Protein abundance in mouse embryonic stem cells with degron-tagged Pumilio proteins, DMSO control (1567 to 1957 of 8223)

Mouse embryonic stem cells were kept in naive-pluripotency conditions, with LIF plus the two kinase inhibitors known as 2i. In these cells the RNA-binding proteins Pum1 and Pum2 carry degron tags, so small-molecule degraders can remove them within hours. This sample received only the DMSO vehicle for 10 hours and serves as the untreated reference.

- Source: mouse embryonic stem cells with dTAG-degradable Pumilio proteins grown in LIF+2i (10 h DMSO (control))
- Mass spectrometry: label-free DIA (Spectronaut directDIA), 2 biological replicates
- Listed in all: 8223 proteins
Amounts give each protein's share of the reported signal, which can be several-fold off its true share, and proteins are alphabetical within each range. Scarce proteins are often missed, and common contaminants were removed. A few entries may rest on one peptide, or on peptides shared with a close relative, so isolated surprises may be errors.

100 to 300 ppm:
- Acsl3 – Fatty acid CoA ligase Acsl3
- Adnp – Activity-dependent neuroprotector homeobox protein
- Agfg1 – Arf-GAP domain and FG repeat-containing protein 1
- Akr7a2 – Aflatoxin B1 aldehyde reductase member 2
- Alyref – THO complex subunit 4
- Ankrd17 – Ankyrin repeat domain-containing protein 17
- Apeh – Acylamino-acid-releasing enzyme
- Armc8 – Armadillo repeat-containing protein 8
- Atp6v0d1 – V-type proton ATPase subunit d 1
- Basp1 – Brain acid soluble protein 1
- Bcas2 – Pre-mRNA-splicing factor SPF27
- Bdh1 – D-beta-hydroxybutyrate dehydrogenase, mitochondrial
- Ca2 – Carbonic anhydrase 2
- Cbfb – Core-binding factor subunit beta
- Cdc34 – Ubiquitin-conjugating enzyme E2 R1
- Cdk7 – Cyclin-dependent kinase 7
- Cept1 – Choline/ethanolaminephosphotransferase 1
- Cfl2 – Cofilin-2
- Chchd3 – MICOS complex subunit Mic19
- Chpf – Chondroitin sulfate synthase 2
- Chtop – Chromatin target of PRMT1 protein
- Ciao1 – Probable cytosolic iron-sulfur protein assembly protein CIAO1
- Ckm – Creatine kinase M-type
- Cnot3 – CCR4-NOT transcription complex subunit 3
- Cnot9 – CCR4-NOT transcription complex subunit 9
- Coil – Coilin
- Commd10 – COMM domain-containing protein 10
- Cops7a – COP9 signalosome complex subunit 7a
- Cops8 – COP9 signalosome complex subunit 8
- Cox7c – Cytochrome c oxidase subunit 7C, mitochondrial
- Cpne3 – Copine-3
- Crtap – Cartilage-associated protein
- Cul2 – Cullin-2
- Ddx50 – ATP-dependent RNA helicase DDX50
- Dido1 – Death-inducer obliterator 1
- Dna2 – DNA replication ATP-dependent helicase/nuclease DNA2
- Dnaaf5 – Dynein axonemal assembly factor 5
- Dnajc2 – DnaJ homolog subfamily C member 2
- Drap1 – Dr1-associated corepressor
- Dynll2 – Dynein light chain 2, cytoplasmic
- Eef1e1 – Eukaryotic translation elongation factor 1 epsilon-1
- Elp1 – Elongator complex protein 1
- Emd – Emerin
- Epb41l2 – Band 4.1-like protein 2
- Eps15l1 – Epidermal growth factor receptor substrate 15-like 1
- Ergic1 – Endoplasmic reticulum-Golgi intermediate compartment protein 1
- Erlin2 – Erlin-2
- Ermp1 – Endoplasmic reticulum metallopeptidase 1
- Exosc10 – Exosome complex component 10
- Exosc4 – Exosome complex component RRP41
- Exosc5 – Exosome complex component RRP46
- Exosc7 – Exosome complex exonuclease RRP42
- Faf2 – FAS-associated factor 2
- Fahd2a – Oxaloacetate tautomerase Fahd2a, mitochondrial
- Fam25a – Protein FAM25A
- Fbxo15 – F-box only protein 15
- Fip1l1 – Pre-mRNA 3'-end-processing factor FIP1
- Fkbp2 – Peptidyl-prolyl cis-trans isomerase FKBP2
- Fto – Alpha-ketoglutarate-dependent dioxygenase FTO
- Gcat – 2-amino-3-ketobutyrate coenzyme A ligase, mitochondrial
- Gdi1 – Rab GDP dissociation inhibitor alpha
- Gigyf2 – GRB10-interacting GYF protein 2
- Gins4 – DNA replication complex GINS protein SLD5
- Gkap1 – G kinase-anchoring protein 1
- Gmppb – Mannose-1-phosphate guanylyltransferase catalytic subunit beta
- Gnb3 – Guanine nucleotide-binding protein G(I)/G(S)/G(T) subunit beta-3
- Grwd1 – Glutamate-rich WD repeat-containing protein 1
- Gtpbp1 – GTP-binding protein 1
- Hdac6 – Protein deacetylase HDAC6
- Herc4 – Probable E3 ubiquitin-protein ligase HERC4
- Hmmr – Hyaluronan mediated motility receptor
- Hnrnph2 – Heterogeneous nuclear ribonucleoprotein H2
- Hnrnpul1 – Heterogeneous nuclear ribonucleoprotein U-like protein 1
- Hsd17b12 – Very-long-chain 3-oxoacyl-CoA reductase
- Hspbp1 – Hsp70-binding protein 1
- Idi1 – Isopentenyl-diphosphate Delta-isomerase 1
- Igbp1 – Immunoglobulin-binding protein 1
- Igfbp2 – Insulin-like growth factor-binding protein 2
- Jpt1 – Jupiter microtubule associated homolog 1
- Kif20b – Kinesin-like protein KIF20B
- Kpna1 – Importin subunit alpha-5
- Lamp2 – Lysosome-associated membrane glycoprotein 2
- Llgl2 – LLGL scribble cell polarity complex component 2
- Luc7l – Putative RNA-binding protein Luc7-like 1
- Ly75 – Lymphocyte antigen 75
- Mad2l1 – Mitotic spindle assembly checkpoint protein MAD2A
- Maged1 – Melanoma-associated antigen D1
- Mapk1ip1l – MAPK-interacting and spindle-stabilizing protein-like
- Me1 – NADP-dependent malic enzyme
- Metap1 – Methionine aminopeptidase 1
- Mfap1a/Mfap1b – Microfibrillar-associated protein 1A
- Mmut – Methylmalonyl-CoA mutase, mitochondrial
- Mob4 – MOB-like protein phocein
- Mrpl38 – Large ribosomal subunit protein mL38
- Mrps31 – Small ribosomal subunit protein mS31
- Mrps9 – Small ribosomal subunit protein uS9m
- Msmo1 – Methylsterol monooxygenase 1
- Mthfd2 – Bifunctional methylenetetrahydrofolate dehydrogenase/cyclohydrolase, mitochondrial
- Mtmr7 – Phosphatidylinositol-3-phosphate phosphatase MTMR7
- Mtor – Serine/threonine-protein kinase mTOR
- Myadm – Myeloid-associated differentiation marker
- Mycbp – c-Myc-binding protein
- Naa40 – N-alpha-acetyltransferase 40
- Nae1 – NEDD8-activating enzyme E1 regulatory subunit
- Ncapd2 – Condensin complex subunit 1
- Ndufa13 – NADH dehydrogenase [ubiquinone] 1 alpha subcomplex subunit 13
- Ndufa8 – NADH dehydrogenase [ubiquinone] 1 alpha subcomplex subunit 8
- Ndufb10 – NADH dehydrogenase [ubiquinone] 1 beta subcomplex subunit 10
- Ndufs5 – NADH dehydrogenase [ubiquinone] iron-sulfur protein 5
- Ngdn – Neuroguidin
- Nme4 – Nucleoside diphosphate kinase, mitochondrial
- Nmes1 – Normal mucosa of esophagus-specific gene 1 protein
- Nol10 – Nucleolar protein 10
- Nop14 – Nucleolar protein 14
- Nop16 – Nucleolar protein 16
- Nubp2 – Cytosolic Fe-S cluster assembly factor NUBP2
- Nup188 – Nucleoporin NUP188
- Nup62 – Nuclear pore glycoprotein p62
- Nxn – Nucleoredoxin
- Otud4 – OTU domain-containing protein 4
- Pam16 – Mitochondrial import inner membrane translocase subunit TIM16
- Pdcd5 – Programmed cell death protein 5
- Pdxdc1 – Pyridoxal-dependent decarboxylase domain-containing protein 1
- Pecam1 – Platelet endothelial cell adhesion molecule
- Pecr – Peroxisomal trans-2-enoyl-CoA reductase
- Pepd – Xaa-Pro dipeptidase
- Pfkl – ATP-dependent 6-phosphofructokinase, liver type
- Pgrmc2 – Membrane-associated progesterone receptor component 2
- Pitpnb – Phosphatidylinositol transfer protein beta isoform
- Plaa – Phospholipase A-2-activating protein
- Poldip3 – Polymerase delta-interacting protein 3
- Ppp2r2d – Serine/threonine-protein phosphatase 2A 55 kDa regulatory subunit B delta isoform
- Prc1 – Protein regulator of cytokinesis 1
- Preb – Guanine nucleotide-exchange factor SEC12
- Prkar1a – cAMP-dependent protein kinase type I-alpha regulatory subunit
- Ptcd3 – Small ribosomal subunit protein mS39
- Pwp2 – Periodic tryptophan protein 2 homolog
- Pygb – Glycogen phosphorylase, brain form
- Qki – KH domain-containing RNA-binding protein QKI
- Rab14 – Ras-related protein Rab-14
- Rab2a – Ras-related protein Rab-2A
- Ranbp3 – Ran-binding protein 3
- Rbm26 – RNA-binding protein 26
- Rbm28 – RNA-binding protein 28
- Rbpjl – Recombining binding protein suppressor of hairless-like protein
- Rcor2 – REST corepressor 2
- Rnmt – mRNA cap guanine-N(7) methyltransferase
- Sacm1l – Phosphatidylinositol-3-phosphatase SAC1
- Sec31a – Protein transport protein Sec31A
- Sema4c – Semaphorin-4C
- Smarcd1 – SWI/SNF-related matrix-associated actin-dependent regulator of chromatin subfamily D member 1
- Smc3 – Structural maintenance of chromosomes protein 3
- Smpd4 – Sphingomyelin phosphodiesterase 4
- Snx1 – Sorting nexin-1
- Snx18 – Sorting nexin-18
- Sox2 – Transcription factor SOX-2
- Spcs2 – Signal peptidase complex subunit 2
- Spout1 – 28S rRNA (uridine-N(3))-methyltransferase
- Spryd4 – SPRY domain-containing protein 4
- Stmn2 – Stathmin-2
- Strn3 – Striatin-3
- Supt6h – Transcription elongation factor SPT6
- Tdrp – Testis development-related protein
- Timm44 – Mitochondrial import inner membrane translocase subunit TIM44
- Tnpo3 – Transportin-3
- Tomm34 – Mitochondrial import receptor subunit TOM34
- Trappc3 – Trafficking protein particle complex subunit 3
- Trim71 – E3 ubiquitin-protein ligase TRIM71
- Ttc23l – Tetratricopeptide repeat protein 23-like
- Ttll12 – Tubulin--tyrosine ligase-like protein 12
- Uba3 – NEDD8-activating enzyme E1 catalytic subunit
- Ubqln1 – Ubiquilin-1
- Ufd1 – Ubiquitin recognition factor in ER-associated degradation protein 1
- Unc119b – Protein unc-119 homolog B
- Uqcrh – Cytochrome b-c1 complex subunit 6, mitochondrial
- Vcl – Vinculin
- Vkorc1 – Vitamin K epoxide reductase complex subunit 1
- Vma21 – Vacuolar ATPase assembly integral membrane protein Vma21
- Vps29 – Vacuolar protein sorting-associated protein 29
- Wbp11 – WW domain-binding protein 11
- Wnk1 – Serine/threonine-protein kinase WNK1
- Xpot – Exportin-T
- Xrcc6 – X-ray repair cross-complementing protein 6

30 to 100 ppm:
- Aacs – Acetoacetyl-CoA synthetase
- Acyp1 – Acylphosphatase-1
- Adk – Adenosine kinase
- Afg3l1 – Mitochondrial inner membrane m-AAA protease component AFG3L1
- Agk – Acylglycerol kinase, mitochondrial
- Aldh16a1 – Aldehyde dehydrogenase family 16 member A1
- Aldh4a1 – Delta-1-pyrroline-5-carboxylate dehydrogenase, mitochondrial
- Aldh6a1 – Methylmalonate-semialdehyde/malonate-semialdehyde dehydrogenase [acylating], mitochondrial
- Aldh7a1 – Alpha-aminoadipic semialdehyde dehydrogenase
- Alg13 – UDP-N-acetylglucosamine transferase subunit ALG13
- Ap3b1 – AP-3 complex subunit beta-1
- Bccip – BRCA2 and CDKN1A-interacting protein
- Bola1 – BolA-like protein 1
- Brd2 – Bromodomain-containing protein 2
- Cand2 – Cullin-associated NEDD8-dissociated protein 2
- Ccdc124 – Coiled-coil domain-containing protein 124
- Cdk4 – Cyclin-dependent kinase 4
- Cebpz – CCAAT/enhancer-binding protein zeta
- Cfap57 – Cilia- and flagella-associated protein 57
- Chaf1b – Chromatin assembly factor 1 subunit B
- Chmp4b – Charged multivesicular body protein 4b
- Cip2a – Protein CIP2A
- Clpp – ATP-dependent Clp protease proteolytic subunit, mitochondrial
- Cluh – Clustered mitochondria protein homolog
- Coa3 – Cytochrome c oxidase assembly factor 3 homolog, mitochondrial
- Coa7 – Cytochrome c oxidase assembly factor 7
- Col18a1 – Collagen alpha-1(XVIII) chain
- Coro1b – Coronin-1B
- Cpsf2 – Cleavage and polyadenylation specificity factor subunit 2
- Cpsf4 – Cleavage and polyadenylation specificity factor subunit 4
- Crnkl1 – Crooked neck-like protein 1
- Ctr9 – RNA polymerase-associated protein CTR9 homolog
- Cul3 – Cullin-3
- Cwc15 – Spliceosome-associated protein CWC15 homolog
- Cwc22 – Pre-mRNA-splicing factor CWC22 homolog
- Cwc27 – Spliceosome-associated protein CWC27 homolog
- Dcaf8 – DDB1- and CUL4-associated factor 8
- Ddah2 – Putative hydrolase DDAH2
- Ddx20 – Probable ATP-dependent RNA helicase DDX20
- Ddx49 – Probable ATP-dependent RNA helicase DDX49
- Dhrs7b – Dehydrogenase/reductase SDR family member 7B
- Dhx30 – ATP-dependent RNA helicase DHX30
- Dhx8 – ATP-dependent RNA helicase DHX8
- Dimt1 – Dimethyladenosine transferase
- Dnajc11 – DnaJ homolog subfamily C member 11
- Dnajc21 – DnaJ homolog subfamily C member 21
- Dnmt3b – DNA (cytosine-5)-methyltransferase 3B
- Dpm1 – Dolichol-phosphate mannosyltransferase subunit 1
- Dpp4 – Dipeptidyl peptidase 4
- Ech1 – Delta(3,5)-Delta(2,4)-dienoyl-CoA isomerase, mitochondrial
- Eif1a – Eukaryotic translation initiation factor 1A
- Elp2 – Elongator complex protein 2
- Eml4 – Echinoderm microtubule-associated protein-like 4
- Enah – Protein enabled homolog
- Esyt1 – Extended synaptotagmin-1
- Exoc4 – Exocyst complex component 4
- Exosc1 – Exosome complex component CSL4
- Fads1 – Acyl-CoA (8-3)-desaturase
- Fam162a – Protein FAM162A
- Fermt2 – Fermitin family homolog 2
- Fhod1 – FH1/FH2 domain-containing protein 1
- Frg1 – Protein FRG1
- Gab1 – GRB2-associated-binding protein 1
- Gins2 – DNA replication complex GINS protein PSF2
- Glipr2 – Golgi-associated plant pathogenesis-related protein 1
- Gna11 – Guanine nucleotide-binding protein subunit alpha-11
- Grsf1 – G-rich sequence factor 1
- Gss – Glutathione synthetase
- Gtf2b – Transcription initiation factor IIB
- Gtf2e1 – General transcription factor IIE subunit 1
- Gtf2f1 – General transcription factor IIF subunit 1
- H1-0 – Histone H1.0
- Hnrnpll – Heterogeneous nuclear ribonucleoprotein L-like
- Huwe1 – E3 ubiquitin-protein ligase HUWE1
- Impact – Protein IMPACT
- Incenp – Inner centromere protein
- Inpp5f – Phosphatidylinositide phosphatase SAC2
- Itpk1 – Inositol-tetrakisphosphate 1-kinase
- Iws1 – Protein IWS1 homolog
- Kdm2b – Lysine-specific demethylase 2B
- Kdm3b – Lysine-specific demethylase 3B
- Kif22 – Kinesin-like protein KIF22
- Knop1 – Lysine-rich nucleolar protein 1
- Lasp1 – LIM and SH3 domain protein 1
- Leo1 – RNA polymerase-associated protein LEO1
- Lima1 – LIM domain and actin-binding protein 1
- Lrrc47 – Leucine-rich repeat-containing protein 47
- Lsm2 – U6 snRNA-associated Sm-like protein LSm2
- Luc7l3 – Luc7-like protein 3
- Lzic – Protein LZIC
- Mapk3 – Mitogen-activated protein kinase 3
- Mcts1 – Malignant T-cell-amplified sequence 1
- Mdp1 – Magnesium-dependent phosphatase 1
- Mms19 – MMS19 nucleotide excision repair protein homolog
- Mphosph8 – M-phase phosphoprotein 8
- Mrpl11 – Large ribosomal subunit protein uL11m
- Mrpl21 – Large ribosomal subunit protein bL21m
- Mrpl4 – Large ribosomal subunit protein uL4m
- Mrpl43 – Large ribosomal subunit protein mL43
- Mrpl9 – Large ribosomal subunit protein bL9m
- Mrps16 – Small ribosomal subunit protein bS16m
- Mrps22 – Small ribosomal subunit protein mS22
- Ncaph – Condensin complex subunit 2
- Ncln – BOS complex subunit NCLN
- Ndufa1 – NADH dehydrogenase [ubiquinone] 1 alpha subcomplex subunit 1
- Ndufb11 – NADH dehydrogenase [ubiquinone] 1 beta subcomplex subunit 11, mitochondrial
- Ndufs2 – NADH dehydrogenase [ubiquinone] iron-sulfur protein 2, mitochondrial
- Nfyb – Nuclear transcription factor Y subunit beta
- Nip7 – 60S ribosome subunit biogenesis protein NIP7 homolog
- Nisch – Nischarin
- Nmt2 – Glycylpeptide N-tetradecanoyltransferase 2
- Noc4l – Nucleolar complex protein 4 homolog
- Nol7 – U3 small nucleolar RNA-associated protein NOL7
- Nosip – Nitric oxide synthase-interacting protein
- Nploc4 – Nuclear protein localization protein 4 homolog
- Ntmt1 – N-terminal Xaa-Pro-Lys N-methyltransferase 1
- Nufip2 – FMR1-interacting protein NUFIP2
- Nup210 – Nuclear pore membrane glycoprotein 210
- Nup37 – Nucleoporin Nup37
- Pak1 – Serine/threonine-protein kinase PAK 1
- Pak2 – Serine/threonine-protein kinase PAK 2
- Pald1 – Paladin
- Parg – Poly(ADP-ribose) glycohydrolase
- Pcnp – PEST proteolytic signal-containing nuclear protein
- Pdap1 – 28 kDa heat- and acid-stable phosphoprotein
- Pdhx – Pyruvate dehydrogenase protein X component, mitochondrial
- Pds5a – Sister chromatid cohesion protein PDS5 homolog A
- Pds5b – Sister chromatid cohesion protein PDS5 homolog B
- Pdxk – Pyridoxal kinase
- Pef1 – Peflin
- Pgm3 – Phosphoacetylglucosamine mutase
- Pi4ka – Phosphatidylinositol 4-kinase alpha
- Picalm – Phosphatidylinositol-binding clathrin assembly protein
- Pik3c2a – Phosphatidylinositol 4-phosphate 3-kinase C2 domain-containing subunit alpha
- Pld3 – 5'-3' exonuclease PLD3
- Plod1 – Procollagen-lysine,2-oxoglutarate 5-dioxygenase 1
- Pmm1 – Phosphomannomutase 1
- Pnpt1 – Polyribonucleotide nucleotidyltransferase 1, mitochondrial
- Polr1a – DNA-directed RNA polymerase I subunit RPA1
- Polr1g – DNA-directed RNA polymerase I subunit RPA34
- Ppan – Suppressor of SWI4 1 homolog
- Ppp1r14b – Protein phosphatase 1 regulatory subunit 14B
- Ppp4r1 – Serine/threonine-protein phosphatase 4 regulatory subunit 1
- Ppp4r2 – Serine/threonine-protein phosphatase 4 regulatory subunit 2
- Prim2 – DNA primase large subunit
- Psme1 – Proteasome activator complex subunit 1
- Psme3ip1 – PSME3-interacting protein
- Ptbp3 – Polypyrimidine tract-binding protein 3
- Ptpn2 – Tyrosine-protein phosphatase non-receptor type 2
- Pycard – Apoptosis-associated speck-like protein containing a CARD
- Pycr3 – Pyrroline-5-carboxylate reductase 3
- Qtrt1 – Queuine tRNA-ribosyltransferase catalytic subunit 1
- Rab10 – Ras-related protein Rab-10
- Rad21 – Double-strand-break repair protein rad21 homolog
- Rala – Ras-related protein Ral-A
- Rbm19 – Probable RNA-binding protein 19
- Rpp30 – Ribonuclease P protein subunit p30
- Rpp40 – Ribonuclease P protein subunit p40
- Rras – Ras-related protein R-Ras
- Samhd1 – Deoxynucleoside triphosphate triphosphohydrolase SAMHD1
- Sap30bp – SAP30-binding protein
- Sbds – Ribosome maturation protein SBDS
- Sbno2 – Protein strawberry notch homolog 2
- Scamp3 – Secretory carrier-associated membrane protein 3
- Sccpdh – Saccharopine dehydrogenase-like oxidoreductase
- Scfd1 – Sec1 family domain-containing protein 1
- Sec23a – Protein transport protein Sec23A
- Sec23b – Protein transport protein Sec23B
- Sf3a2 – Splicing factor 3A subunit 2
- Sh3bgrl3 – SH3 domain-binding glutamic acid-rich-like protein 3
- Sh3gl1 – Endophilin-A2
- Sirt1 – NAD-dependent protein deacetylase sirtuin-1
- Skic8 – Superkiller complex protein 8
- Slc25a1 – Tricarboxylate transport protein, mitochondrial
- Slc7a6 – Y+L amino acid transporter 2
- Smyd5 – Protein-lysine N-trimethyltransferase SMYD5
- Sptlc2 – Serine palmitoyltransferase 2
- Stx12 – Syntaxin-12
- Sumf2 – Inactive C-alpha-formylglycine-generating enzyme 2
- Surf6 – Surfeit locus protein 6
- Tacc3 – Transforming acidic coiled-coil-containing protein 3
- Tars3 – Threonine--tRNA ligase 2, cytoplasmic
- Tbc1d15 – TBC1 domain family member 15
- Timm17b – Mitochondrial import inner membrane translocase subunit Tim17-B
- Tle4 – Transducin-like enhancer protein 4
- Tm9sf2 – Transmembrane 9 superfamily member 2
- Tm9sf3 – Transmembrane 9 superfamily member 3
- Tmco1 – Calcium load-activated calcium channel
- Tmx1 – Thioredoxin-related transmembrane protein 1
- Tomm5 – Mitochondrial import receptor subunit TOM5 homolog
- Tp53bp1 – TP53-binding protein 1
- Tsnax – Translin-associated protein X
- Tsr1 – Pre-rRNA-processing protein TSR1 homolog
- Ttc27 – Tetratricopeptide repeat protein 27
- Twf2 – Twinfilin-2
- Ube4b – Ubiquitin conjugation factor E4 B
- Ubfd1 – Ubiquitin domain-containing protein UBFD1
- Use1 – Vesicle transport protein USE1
- Vasp – Vasodilator-stimulated phosphoprotein
- Vma22 – Vacuolar ATPase assembly protein VMA22
- Vps36 – Vacuolar protein-sorting-associated protein 36
- Wdhd1 – WD repeat and HMG-box DNA-binding protein 1
- Wdr76 – WD repeat-containing protein 76
- Xab2 – Pre-mRNA-splicing factor SYF1
- Xrcc1 – DNA repair protein XRCC1
- Yy1 – Transcriptional repressor protein YY1
- Zc3h15 – Zinc finger CCCH domain-containing protein 15
- Zfr – Zinc finger RNA-binding protein